== RAB14 Ras-related protein Rab-14, Felis catus ==

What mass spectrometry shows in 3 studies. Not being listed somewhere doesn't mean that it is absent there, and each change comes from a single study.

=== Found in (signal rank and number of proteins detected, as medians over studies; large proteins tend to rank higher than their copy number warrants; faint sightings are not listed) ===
  oocytes — no. 780 of 3200 (1 study)
  blood serum — no. 660 of 1600 (1 study)
  connective tissue — no. 930 of 1800 (1 study)
  skeletal muscle — no. 1100 of 2100 (1 study)